## PP_1517 – RND efflux transporter in Pseudomonas putida [Q88MQ3]

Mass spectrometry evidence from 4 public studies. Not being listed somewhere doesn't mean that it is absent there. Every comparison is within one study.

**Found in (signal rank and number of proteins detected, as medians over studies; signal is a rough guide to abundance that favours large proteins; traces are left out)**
* cultured cells  #1800 of 2600 (3 studies, 1200 to 2400)

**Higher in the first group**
* p-coumarate added to D-alanine and L-malate vs D-alanine and L-malate alone [engineered Pseudomonas putida KT2440 strain grown in M9 minimal medium]: quantified only in pCA + ala + mal (n=3)

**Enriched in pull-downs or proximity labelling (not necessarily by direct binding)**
* PQQ2 probe vs native PQQ [Pseudomonas putida KT2440 cells labeled in situ and enriched on streptavidin]: 2.3x (n=4)